Title: Rattus norvegicus Myo1b (Unconventional myosin-Ib) [Q05096]

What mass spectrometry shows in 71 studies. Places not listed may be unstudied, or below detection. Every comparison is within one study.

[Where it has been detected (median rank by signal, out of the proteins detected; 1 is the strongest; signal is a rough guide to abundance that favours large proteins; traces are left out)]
- primary hepatocytes  no. 190 of 2200 (1 study)
- neurointermediate lobe of pituitary  no. 460 of 7400 (2 studies, 280 to 650)
- INS-1 cells  no. 390 of 5000 (1 study)
- INS-1 832/13 cells  no. 370 of 3200 (1 study)
- heart primordium  no. 700 of 7200 (1 study)
- lung  no. 600 of 5100 (3 studies, 440 to 810)
- biotube graft  no. 350 of 1600 (1 study)
- primitive heart tube  no. 760 of 7100 (1 study)
- frontal cortex  no. 770 of 6700 (1 study)
- astrocytes  no. 600 of 3700 (1 study)
- glomerulus  no. 960 of 6200 (1 study)
- lateral septum  no. 760 of 3800 (1 study)
- Sertoli cells  no. 840 of 4400 (1 study)
- R28 cells  no. 870 of 4200 (1 study)
- ovary  no. 700 of 2400 (1 study)
- cardiomyocytes  no. 880 of 3000 (3 studies, 850 to 1800)
- INS-1E cells  no. 1300 of 6300 (2 studies, 120 to 2400)
- C6 cells  no. 620 of 1300 (1 study)
- trigeminal ganglion  no. 1200 of 4800 (1 study)
- liver  no. 1100 of 3300 (12 studies, middle half 990 to 1200)
- medial prefrontal cortex  no. 1300 of 4500 (1 study)
- heart ventricle  no. 1000 of 2100 (1 study)
- atrial cardiomyocytes  no. 1500 of 4400 (1 study)
- kidney  no. 1900 of 5100 (5 studies, 1600 to 2200)
- spinal cord  no. 2100 of 6600 (3 studies, 1700 to 2100)
- cardiac fibroblasts  no. 1400 of 2800 (1 study)
- bone marrow mesenchymal stromal cells  no. 2300 of 7300 (1 study)
- brain  no. 1600 of 3200 (3 studies, 1100 to 2400)
- cortical neurons  no. 1900 of 4700 (1 study)
- spermatids  no. 1900 of 4200 (1 study)
- heart  no. 1900 of 4400 (6 studies, 590 to 2800)
- kidney tubules  no. 2300 of 5900 (1 study)
- hippocampus  no. 2500 of 6800 (4 studies, 1900 to 2900)
- cardiomyocyte-neuron co-culture  no. 1600 of 2500 (1 study)
- thymus  no. 2000 of 3800 (1 study)
- spleen  no. 1700 of 2600 (1 study)
- nucleus accumbens  no. 2600 of 5900 (2 studies, 2300 to 3000)
- skeletal muscle  no. 2000 of 3400 (1 study)
- heart left ventricle  no. 2000 of 3400 (3 studies, 890 to 2100)
- submandibular gland  no. 2800 of 4700 (1 study)
- spermatocytes  no. 2700 of 4300 (1 study)
- cerebral cortex  no. 2600 of 3900 (1 study)
- cerebellum molecular layer  no. 3000 of 5100 (1 study)
- cerebellar white matter  no. 2900 of 4900 (1 study)
- testis  no. 3200 of 5600 (1 study)

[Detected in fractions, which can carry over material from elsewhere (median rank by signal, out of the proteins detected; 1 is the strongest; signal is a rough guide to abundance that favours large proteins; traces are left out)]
- spermatids, manchette  no. 320 of 1700 (1 study)
- INS-1E cells, nucleus  no. 780 of 9300 (1 study)
- cultured neurons, membranes  no. 430 of 2300 (1 study)
- L6 myoblasts, membranes  no. 730 of 6200 (1 study)
- frontal cortex, synaptosomes  no. 810 of 6700 (1 study)
- right ventricle, mitochondria  no. 540 of 2500 (1 study)
- INS-1E cells, cytoplasm  no. 1200 of 6800 (1 study)
- INS-1E cells, membranes  no. 2300 of 9300 (1 study)

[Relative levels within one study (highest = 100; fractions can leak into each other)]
- lung 100, liver 22, brain 17, heart 13, down to testis 7
- lung 100, kidney 20, skeletal muscle 18, testis 11
- microvascular fragment spheroids 100, angiotumoroids 55, tumor cell spheroids 43
- fractions of INS-1E cells: nucleus 100, cytoplasm 50, whole 16, membranes 15

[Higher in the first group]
- neonatal rat ventricular myocytes in culture; Tbx18 transduction vs GFP transduction: 1.4x (n=5)

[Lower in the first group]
- angiotumoroids of primary rat breast tumor cells co-cultured with adipose-derived microvascular fragments in low-attachment culture vs spheroids of rat adipose-derived microvascular fragments grown in low-attachment culture; angiotumoroid (tumor cells plus microvascular fragments) vs microvascular fragment spheroid: 1.8x (n=4)
- left ventricle myocardium of adult Wistar rats; supravalvar aortic stenosis vs sham control, both sedentary: 5.1x (n=10)
- membrane-enriched fraction of rat L6 myoblast cell line differentiated into myotubes; 7-day myotubes vs undifferentiated myoblasts: 1.4x (n=3)

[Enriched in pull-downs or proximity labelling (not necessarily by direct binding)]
- RFP-Trap pull-downs from neonatal rat ventricular myocytes; PDE2A2-mCherry pull-down vs mCherry alone: 2.4x (n=3)
- RFP-Trap pull-downs from neonatal rat ventricular myocytes; PDE3A1-mCherry pull-down vs mCherry alone: 5.2x (n=3)
- RFP-Trap pull-downs from neonatal rat ventricular myocytes; PDE3A2-mCherry pull-down vs mCherry alone: 7.1x (n=3)

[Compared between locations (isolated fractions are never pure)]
- Rattus norvegicus; cardiac fibroblasts vs cardiomyocytes: 1.7x higher (n=3)
- femoral bone tissue of rats; defect callus with scaffold vs contralateral bone, diabetic rats, 21 days: 1.4x lower (n=4)
- Rattus norvegicus INS-1E cells; cytoplasm vs total lysate: 2.2x higher (n=3)
- Rattus norvegicus INS-1E cells; nucleus vs total lysate: 5.9x higher (n=3)
- Rattus norvegicus; kidney vs lung: 7.5x lower (n=8, technical repeats)
- Rattus norvegicus; tubules vs glomeruli, after ex vivo perifusion: 4.9x lower (n=3)
- Rattus norvegicus; lung vs kidney: 4.6x higher (n=4)
- Rattus norvegicus; testis vs liver, both fresh frozen: 2.4x lower (n=4)
- Rattus norvegicus; testis vs kidney: 1.8x lower (n=4)